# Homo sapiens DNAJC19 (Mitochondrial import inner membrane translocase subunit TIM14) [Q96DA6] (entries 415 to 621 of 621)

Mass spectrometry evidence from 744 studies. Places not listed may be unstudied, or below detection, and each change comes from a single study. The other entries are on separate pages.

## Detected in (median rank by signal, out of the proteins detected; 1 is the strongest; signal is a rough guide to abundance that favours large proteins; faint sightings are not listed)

  fibroblasts (Homo sapiens with human cytomegalovirus): no. 3700 of 6600 (1 study)
  metastatic pancreatic ductal adenocarcinoma tumor: no. 3800 of 7000 (1 study)
  A549-hACE2 cells: no. 3700 of 6700 (1 study)
  iPSC-derived myoblasts: no. 3400 of 5700 (1 study)
  DU145 cells: no. 3500 of 6000 (1 study)
  HFFF-TERT fibroblasts (Homo sapiens with Human betaherpesvirus 5): no. 4000 of 7800 (1 study)
  enteroids: no. 3600 of 6300 (1 study)
  endothelial cells: no. 3000 of 4300 (1 study)
  NALM-6 cells: no. 4100 of 8100 (1 study)
  Caco-2 cells (Homo sapiens with Severe acute respiratory syndrome coronavirus 2): no. 3200 of 5100 (4 studies, 1800 to 3400)
  ARPE-19 cells: no. 4100 of 8300 (1 study)
  iPSC-derived retinal pigment epithelium: no. 4000 of 7600 (1 study)
  OCI-AML3 cells: no. 3300 of 5200 (2 studies, 2900 to 3700)
  OCI-AML5 cells: no. 3500 of 5900 (1 study)
  granulosa cells: no. 3100 of 4600 (2 studies, 2300 to 3900)
  LPS141 cells: no. 3800 of 6600 (1 study)
  AML blasts: no. 3300 of 5000 (1 study)
  Ewing sarcoma xenograft tumors (Homo sapiens with Mus musculus): no. 3400 of 5600 (1 study)
  subcutaneous adipose tissue: no. 3200 of 4800 (2 studies, 2600 to 3800)
  high-grade glioma: no. 3100 of 4600 (1 study)
  bone marrow mesenchymal stem cells: no. 3900 of 7100 (1 study)
  cholangiocytes: no. 4000 of 7500 (1 study)
  Ewing sarcoma cells: no. 4000 of 7300 (1 study)
  foreskin fibroblasts: no. 4000 of 7200 (1 study)
  sperm: no. 3900 of 6800 (2 studies, 2400 to 5300)
  brain organoids (Homo sapiens with Oropouche virus): no. 3400 of 5200 (1 study)
  peripheral blood AML blasts: no. 3500 of 5500 (1 study)
  fibroblasts: no. 3600 of 5700 (4 studies, 2600 to 4100)
  HUVEC-CS cells: no. 3600 of 5900 (1 study)
  anterior lens capsule: no. 3500 of 5500 (1 study)
  Flp-In 293 cells: no. 4200 of 7700 (1 study)
  OV81.2 cells: no. 4100 of 7200 (1 study)
  tumor: no. 3800 of 6200 (1 study)
  RC-K8 cells: no. 4300 of 7800 (1 study)
  NCI-H1568 cells: no. 4100 of 7200 (1 study)
  microglia: no. 4100 of 7200 (1 study)
  liver sinusoidal endothelial cells: no. 4000 of 6800 (1 study)
  HCCLM3 cells: no. 3700 of 5800 (1 study)
  synovial fibroblasts: no. 3800 of 6000 (1 study)
  cultured breast cell line: no. 4100 of 6900 (1 study)
  MM6 cells: no. 3800 of 5900 (1 study)
  JJN-3 cells: no. 4500 of 8400 (1 study)
  SD-1 cells: no. 3700 of 5700 (1 study)
  urothelial cells (Homo sapiens with BK polyomavirus): no. 4300 of 7500 (1 study)
  breast: no. 4000 of 6600 (2 studies, 3700 to 4400)
  IGROV1 cells: no. 3600 of 5200 (1 study)
  memory T cells: no. 3700 of 5500 (1 study)
  naive T cells: no. 3700 of 5400 (1 study)
  JeKo-1 cells: no. 3700 of 5500 (1 study)
  HFFF-TERT fibroblasts (Homo sapiens with human cytomegalovirus): no. 4300 of 7300 (1 study)
  urothelial cells: no. 4400 of 7500 (1 study)
  EOL-1 cells: no. 3900 of 5900 (1 study)
  RCC4 cells: no. 4000 of 6300 (1 study)
  mammary xenograft tumor (Homo sapiens with Mus musculus): no. 4600 of 8100 (1 study)
  A549-ACE2 cells (Homo sapiens with Severe acute respiratory syndrome coronavirus 2): no. 4000 of 6300 (1 study)
  synovial membrane: no. 4300 of 7000 (1 study)
  HEK293 Flp-In cells: no. 4800 of 8400 (1 study)
  A549-ACE2 cells: no. 4100 of 6300 (1 study)
  glioma stem cells: no. 4800 of 8500 (2 studies, 3700 to 5900)
  hTERT RPE-1 cells: no. 4500 of 7100 (1 study)
  KBM-7 cells: no. 4700 of 7500 (1 study)
  patient-derived tumoroids: no. 4400 of 6600 (1 study)
  1BR3-hTERT cells: no. 4700 of 7400 (1 study)
  organotypic epidermis: no. 4500 of 6700 (1 study)
  A549 cells (Homo sapiens with Simian adenovirus Y25 with Severe acute respiratory syndrome coronavirus 2): no. 4500 of 6400 (1 study)
  placenta barrier model: no. 4800 of 7000 (1 study)
  renal proximal tubular epithelial cells: no. 5200 of 7500 (1 study)
  lymphoma cell lines: no. 6300 of 9100 (1 study)

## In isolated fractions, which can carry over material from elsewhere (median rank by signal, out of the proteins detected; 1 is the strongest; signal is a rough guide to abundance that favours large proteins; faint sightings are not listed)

  HL-60 cells, nucleus: no. 210 of 1900 (1 study)
  K562 cells, mitochondria insoluble fraction: no. 360 of 2700 (1 study)
  induced pluripotent stem cells, mitochondria-enriched membranes: no. 400 of 3300 (1 study)
  HCT116 cells, mitochondria: no. 300 of 1900 (2 studies, 180 to 420)
  K562 cells, SMA-resistant membranes: no. 190 of 710 (1 study)
  HEK293 cells, mitochondria: no. 530 of 5200 (4 studies, 330 to 1000)
  neuroblastoma xenograft, plasma membrane: no. 540 of 4500 (1 study)
  P493-6 cells, membranes: no. 420 of 2700 (1 study)
  HEK293T cells, mitochondria: no. 440 of 2700 (2 studies, 430 to 460)
  K562 cells, mitochondria: no. 480 of 3100 (1 study)
  SHEP21N cells, membranes: no. 610 of 3200 (1 study)
  NCCIT cells, membranes: no. 690 of 3400 (1 study)
  Caco-2 cells, membranes: no. 620 of 2600 (1 study)
  K562 cells, mitochondria soluble fraction: no. 570 of 2200 (1 study)
  lung adenocarcinoma cell lines, membranes: no. 580 of 2200 (1 study)
  MOLM-13 cells, mitochondria: no. 590 of 2100 (1 study)
  iPSC-derived cardiac fibroblast matrix, decellularized extracellular matrix: no. 1400 of 5700 (1 study)
  SK-N-BE(2)-C cells, plasma membrane: no. 1400 of 4900 (1 study)
  SK-N-AS cells, plasma membrane: no. 1300 of 4400 (1 study)
  angular gyrus, sarkosyl-insoluble fraction: no. 1800 of 7500 (1 study)
  glioblastoma cells, mitochondria-associated membranes: no. 1800 of 7500 (1 study)

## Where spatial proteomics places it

  mitochondrion: U2OS cells, NCI-H1568 cells, NCI-H1975 cells, NCI-H2009 cells, NCI-H727 cells, Flp-In 293 cells, MRC-5 cells, fibroblasts, HEK293 cells, THP-1 cells, iNeurons, iPSC-CMs, A549 cells

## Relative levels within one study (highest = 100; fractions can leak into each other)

  SK-BR-3 cells 100, HCC1937 cells 80, HCC1569 cells 77, LCC2 cells 75, down to BT-549 cells 52
  T47D cells 100, HCC1419 cells 83, SUM149PT cells 82, MCF7 cells 64, down to HCC1143 cells 53
  induced pluripotent stem cells 100, embryoid bodies 78, foreskin fibroblasts 57
  HL-60 cells 100, ME-1 cells 40, KG-1 cells 39, UT-7 cells 37, down to EOL-1 cells 15
  TT cells 100, SU.86.86 cells 57, COR-L24 cells 49, KYSE-270 cells 46
  Caco-2 cells membranes 100, SK-BR-3 cells membranes 58, PNT2 cells membranes 30
  Hep3B cells 100, HuH-1 cells 99, HepG2 cells 95, SNU-182 cells 80, down to PLC/PRF/5 cells 26
  K562 cells 100, NCI-H1975 cells 45, SK-MEL-2 cells 44, Jurkat cells 39, down to SK-MEL-147 cells 28
  AsPC-1 cells 100, Panc 10.05 cells 73, SW1990 cells 30, MIA PaCa-2 cells 29, down to PANC-1 cells 20
  LNCaP cells 100, RKO cells 25, HepG2 cells 21, MCF7 cells 19, down to K562 cells 6
  HuH-1 cells 100, Hep3B cells 100, HepG2 cells 95, SNU-182 cells 80, down to PH5CM-LTb1 cells 16
  CaOV3 cells 100, OVSAHO cells 65, NIH:OVCAR-3 cells 54, ES-2 cells 46, down to IGROV1 cells 21
  NOMO-1 cells 100, K562 cells 62, MOLM-16 cells 42
  fractions of MDA-MB-231 cells: motile vesicles 100, blebbisomes 75, large extracellular vesicles 36, small extracellular vesicles 1

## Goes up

  HIV-1 and SARS-CoV-2 co-infection vs mock — primary human brain astrocytes cultured from healthy cortical tissue — 1.4x (n=3)
  EBV infection (4 days) vs uninfected — primary B cells isolated from human peripheral blood and cultured — 1.3x (n=3)
  EBV infection (7 days) vs uninfected — primary B cells isolated from human peripheral blood and cultured — 1.3x (n=3)
  cortical organoids (IDMA medium) vs undifferentiated iPSCs — 10-week cortical organoids differentiated from human induced pluripotent stem cells vs human induced pluripotent stem cells (UCLiOO017-A-1 line) — 1.7x (n=3)
  rosiglitazone vs solvent control — adipocytes differentiated in culture from stromal vascular fraction cells of human subcutaneous adipose tissue — 2.4x (n=7)
  Q-VD-OPh vs DMSO vehicle — normal human epidermal keratinocytes cultured from neonatal foreskin — quantified only in Q-VD-OPh (n=3)
  STIL vs FOXJ1-negative epithelium — laser-microdissected epithelial cells from human fallopian tube lesions and high-grade serous carcinoma — 1.5x (n=8)
  MRPS27 knockout vs wild type — human HEK293 cells — 2x (n=4)
  MRPS31 knockout vs wild type — human HEK293 cells — 2.3x (n=4)
  hypoxia (1% O2, 1 week) vs normoxia (21% O2) — human HEK293 wild-type cells — 1.7x (n=3)
  simvastatin (25 µM, 48 h) vs vehicle control — human HepG2 cells — quantified only in simvastatin (n=3, technical repeats)
  HCMV infection (48 h) vs mock, in ZAP knockout cells — human HFF-1 foreskin fibroblasts — 1.7x (n=4)
  PHD2 and GSTP1 double knockout vs control — human HT29 colorectal cancer cells — 2x (n=3)
  MERS-CoV infection (24 h) vs mock — human Huh7 hepatoma cells — 1.4x (n=3)
  Inflachromene (5 days) vs untreated — proliferative early-passage human IMR90 lung fibroblasts — 2.1x (n=3)
  iPSC 201B7 vs parental dermal fibroblasts — human induced pluripotent stem cells 201B7 vs human dermal fibroblasts HDF1388 in culture — 2x (n=3)
  day 21 of neuronal differentiation vs undifferentiated iPSCs — human KOLF2.1J iPSCs differentiated into neurons in culture — 1.5x (n=5)
  day 7 of differentiation vs day 0 iPSCs — human Ff-I01 iPSCs differentiated into hepatocyte-like cells in 2D culture — 1.9x (n=3)
  day 9 of differentiation vs day 0 iPSCs — human Ff-I01 iPSCs differentiated into hepatocyte-like cells in 2D culture — 1.5x (n=3)
  day 11 of differentiation vs day 0 iPSCs — human Ff-I01 iPSCs differentiated into hepatocyte-like cells in 2D culture — 1.4x (n=3)
  day 13 of differentiation vs day 0 iPSCs — human Ff-I01 iPSCs differentiated into hepatocyte-like cells in 2D culture — 1.5x (n=3)
  day 17 of differentiation vs day 0 iPSCs — human Ff-I01 iPSCs differentiated into hepatocyte-like cells in 2D culture — 2x (n=2)
  CTL019 CAR-T cells (3 days) vs no CAR-T cells, non-targeting control — human JeKo-1 mantle cell lymphoma cells with CRISPR activation — 1.6x (n=3)
  hepatocellular carcinoma tumor vs adjacent non-tumorous liver — immune cell-depleted cell pellets (tumor, hepatocyte and stromal cells) from liver tissue of patients with hepatocellular carcinoma — 3.8x (n=29)
  LNCaP prostate cancer cells vs benign RWPE-1 cells, both in MEM — human LNCaP prostate cancer cells vs human RWPE-1 benign prostate epithelial cells — 2x (n=3)
  compound T (48 h) vs DMSO — human LNCaP cells — 1.5x (n=3)
  3T3-L1A-derived extracellular vesicles (2 µg/ml, 48 h) vs untreated — human MCF-7 breast cancer cells — 1.7x (n=9)
  tamoxifen-resistant (TAMR) vs parental, both serum-starved and unstimulated — human MCF7 breast cancer cells — 1.9x (n=3)
  tamoxifen-resistant (TAMR) cells with 4-hydroxytamoxifen vs parental cells in normal medium — human MCF7 breast cancer cells — 1.6x (n=3)
  formalin-fixed paraffin-embedded vs fresh frozen preservation — WHO grade I meningioma tumour tissue from patients — 2.6x (n=8)
  JPH203 vs untreated — human MIA PaCa-2 pancreatic cancer cells — 1.3x (n=3)
  500 nM brequinar (7 days) vs DMSO — human PaTu-8902 pancreatic cancer cells — 1.6x (n=3)
  5 uM brequinar (7 days) vs DMSO — human PaTu-8902 pancreatic cancer cells — 1.8x (n=3)
  doxycycline-induced EWSR1-FLI1 knockdown vs untreated — human RD-ES Ewing sarcoma cells with doxycycline-inducible EWSR1-FLI1 shRNA — 1.6x (n=3)
  day 18 vs day 0 of neuronal induction, 2D culture — human ReNcell neural stem cells differentiated into neurons — 1.7x (n=2)
  fixed for 20 min (1) vs fresh — single human RKO cells — 1.8x (n=17)
  rosiglitazone vs DMSO (8 days) — in vitro differentiated human SGBS adipocytes — 1.5x (n=3)
  10 µM TBBPA vs DMSO (8 days) — in vitro differentiated human SGBS adipocytes — 1.7x (n=4)
  10 µM TCBPA vs DMSO (8 days) — in vitro differentiated human SGBS adipocytes — 1.7x (n=4)
  differentiated vs undifferentiated, wild type — human SH-SY5Y neuroblastoma cells — 1.6x (n=3)
  retinoic acid in 10% FBS for 6 days vs undifferentiated — human SH-SY5Y neuroblastoma cells — 2.8x (n=3)
  retinoic acid then retinoic acid plus TPA in 10% FBS for 6 days vs undifferentiated — human SH-SY5Y neuroblastoma cells — 2.4x (n=3)
  retinoic acid in 3% FBS for 6 days vs undifferentiated — human SH-SY5Y neuroblastoma cells — 2.5x (n=3)
  retinoic acid then retinoic acid plus TPA in 3% FBS for 6 days vs undifferentiated — human SH-SY5Y neuroblastoma cells — 2.3x (n=3)
  differentiation for 10 days vs undifferentiated, wild type — human SH-SY5Y neuroblastoma cells — 2x (n=3)
  10-fold excess cysteine vs complete medium (24 h) — human SKBR3 cells — 1.5x (n=3)
  chronic vs acute stimulation at day 6 — in vitro stimulated primary human T cells — 1.5x (n=3)
  chronic vs acute stimulation at day 8 — in vitro stimulated primary human T cells — 2.6x (n=3)
  MVA infection (12 h) vs mock-infected (12 h) — PMA-differentiated human THP-1 macrophages — 1.5x (n=2)
  MVA infection with cytosine arabinoside (12 h) vs mock-infected (12 h) — PMA-differentiated human THP-1 macrophages — 1.4x (n=2)
  DON vs untreated — human U937 promonocytic cells — 1.5x (n=3)
  DON plus prostratin vs untreated — human U937 promonocytic cells — 1.5x (n=3)
  TBXT-inhibiting DARPin D4 vs control DARPin E3_5, both with non-targeting sgRNA — human UM-Chor1 chordoma cells expressing Cas9 — 1.7x (n=3)
  TA shRNA knockdown vs no knockdown, both with doxycycline for 9 days — human WaGa Merkel cell carcinoma cells — 1.8x (n=3)

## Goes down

  day 70 vs day 0 of differentiation — human cerebral organoids derived from stem cells — 1.4x (n=4)
  LIN28B siRNA vs non-targeting control siRNA — human Daoy medulloblastoma cells — 1.6x (n=3)
  embryoid bodies vs iPSCs — embryoid bodies differentiated from human hi12 iPSCs vs human hi12 induced pluripotent stem cells — 1.3x (n=3)
  day 7 vs day 0 of differentiation — human imBMEP-A immortalized bone marrow erythroid progenitor cells — 3.1x (n=8)
  day 1 vs day 0 of neuronal differentiation — H9 human embryonic stem cells differentiating into induced neurons by NGN2 induction — 1.6x (n=2)
  day 2 vs day 0 of neuronal differentiation — H9 human embryonic stem cells differentiating into induced neurons by NGN2 induction — 1.4x (n=2)
  day 6 vs day 0 of neuronal differentiation — H9 human embryonic stem cells differentiating into induced neurons by NGN2 induction — 1.6x (n=2)
  day 8 vs day 0 of neuronal differentiation — H9 human embryonic stem cells differentiating into induced neurons by NGN2 induction — 1.3x (n=2)
  day 12 vs day 0 of neuronal differentiation — H9 human embryonic stem cells differentiating into induced neurons by NGN2 induction — 1.5x (n=2)
  day 17 of differentiation vs day 0 — human induced pluripotent stem cells differentiated into keratinocytes in culture — 1.9x (n=5)
  RNF19B activation vs non-targeting control, both after CTL019 CAR-T cells — human JeKo-1 mantle cell lymphoma cells with CRISPR activation — 1.6x (n=3)
  chronic BRAF-inhibitor resistant vs parental, both DMSO-treated — human K029A melanoma cells — 1.7x (n=3)
  day 34 vs day 22 of differentiation — kidney organoids differentiated from human induced pluripotent stem cells — 1.9x (n=3)
  cisplatin-resistant vs cisplatin-sensitive — human MDA-MB-231 triple-negative breast cancer cells — 1.6x (n=3)
  TR-57 (150 nM, 48 h) vs DMSO vehicle — human MDA-MB-231 triple-negative breast cancer cells — 2.8x (n=11)
  hydroxychloroquine vs water control — human MIA PaCa-2 pancreatic cancer cells — quantified only in control (n=3)
  CAF-induced MDSC vs immature dendritic cells — monocyte-derived myeloid cells from healthy human blood donors — 1.7x (n=3)
  PC3 prostate cancer cells vs benign RWPE-1 cells, both in MEM — human PC3 prostate cancer cells vs human RWPE-1 benign prostate epithelial cells — 1.6x (n=3)
  palbociclib alone (enlarged) vs palbociclib plus Torin1 for 6 days — human RPE1 cells arrested in G1 with palbociclib — 1.7x (n=3)
  retinoic acid (7 days) vs vehicle — human SH-SY5Y neuroblastoma cells — quantified only in vehicle 7 d (n=3)
  MPP8 knockout vs non-targeting control — human SK-N-BE2 neuroblastoma cells expressing Cas9 — 1.6x (n=3)

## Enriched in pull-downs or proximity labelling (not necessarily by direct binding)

  FLAG-TOM20 pull-down vs control pull-down — anti-FLAG pull-downs of mitochondria from human HEK293 Flp-In T-REx cells — 2.6x (n=4)
  AMP-Rlig1 pull-down vs bead control, unstressed cells — pull-downs with recombinant AMP-Rlig1 from lysates of human HEK293 Rlig1-knockout cells vs pull-downs with beads alone from lysates of human HEK293 Rlig1-knockout cells — 200x (n=3)
  K57A-Rlig1 pull-down vs bead control, unstressed cells — pull-downs with recombinant K57A-Rlig1 from lysates of human HEK293 Rlig1-knockout cells vs pull-downs with beads alone from lysates of human HEK293 Rlig1-knockout cells — 20x (n=3)
  FAM134B BiCAP pull-down vs control vector pull-down — anti-GFP BiCAP pull-downs from human HEK293T cells co-expressing V1 and V2 constructs — 2.5x (n=3)
  Af1521 beads vs empty beads, with wild-type PARP14 expressed — Af1521 macrodomain pull-downs from human HEK293T cells expressing YFP-PARP14 vs empty control-bead pull-downs from human HEK293T cells expressing YFP-PARP14 — 2.6x (n=5, technical repeats)
  Af1521 beads vs empty beads, with macrodomain 1 mutant PARP14 expressed — Af1521 macrodomain pull-downs from human HEK293T cells expressing YFP-PARP14 vs empty control-bead pull-downs from human HEK293T cells expressing YFP-PARP14 — 2.4x (n=5, technical repeats)
  TOMM22-FLAG pull-down vs empty vector pull-down — anti-FLAG pull-downs from mitochondria of human HEK293T cells — 2.8x (n=4)
  AFG3L2-His pull-down vs cells without His-tagged bait — anti-His pull-downs from human HEK293T Flp-In T-REx cells after DSP cross-linking and digitonin lysis — 30x (n=4)
  AFG3L2 E408Q-His pull-down vs cells without His-tagged bait — anti-His pull-downs from human HEK293T Flp-In T-REx cells after DSP cross-linking and digitonin lysis — 33x (n=4)

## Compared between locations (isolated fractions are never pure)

  density fraction 7 (mitochondria-enriched EVs) vs fraction 4 (endo-lysosomal-enriched EVs) — extracellular vesicles isolated by density gradient from postmortem brain tissue of individuals with Alzheimer's disease — 3.1x higher (n=8)
  membrane/organelle fraction vs cytosol, resting cells — Homo sapiens CD4+ T cells — 3.1x higher (n=3)
  fibroblasts vs iPSCs — Homo sapiens — 1.7x lower (n=3)
  HepG2 cells vs PH5CH hepatocytes — Homo sapiens — 1.8x higher (n=3)
  HUVECs vs iPSCs — Homo sapiens — 2.5x lower (n=3)
  KURAMOCHI vs OVSAHO cells — Homo sapiens — 1.7x lower (n=6)
  KURAMOCHI vs CAOV3 cells — Homo sapiens — 2.6x lower (n=6)
  MoVes vs small EVs — extracellular vesicles from human MDA-MB-231 breast cancer cells — 150x higher (n=3)
  hSYN1::dTomato+ neurons vs SOX2::EGFP+ progenitors at day 90 — Homo sapiens — 1.3x higher (n=3)
  ductal organoids vs exocrine tissue — Homo sapiens — quantified only in Ductal organoids (n=2)
  islets vs exocrine tissue, non-pregnant — Homo sapiens — 1.7x higher (n=6)
  PC3 vs 22RV1 cells, both vehicle controls in full medium — Homo sapiens — 3.6x lower (n=2)
  RKO cells vs iPSCs — Homo sapiens — 1.5x lower (n=3)
  skull vs pelvis — Homo sapiens — 1.5x higher (n=15)
  whole adipose tissue vs stromal vascular fraction — Homo sapiens — 1.5x lower (n=7)

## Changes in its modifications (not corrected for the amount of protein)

  S70 phosphorylation (Q96DA6): hypoxia and glucose deprivation vs normoxia and glucose-replete — human 5637 bladder cancer cells — 2x higher (n=3)
  S70 phosphorylation (Q96DA6): DYRK1B-SFB overexpression (doxycycline, 36 h) vs DYRK1B control line — human RPE1 epithelial cells — 1.5x lower (n=2)
  S70 phosphorylation (Q96DA6): 4 days vs 0 min of differentiation — human pluripotent stem cells differentiating into cerebral organoids — 1.6x lower (n=4)
  S70 phosphorylation (Q96DA6): 8 days vs 0 min of differentiation — human pluripotent stem cells differentiating into cerebral organoids — 1.8x lower (n=4)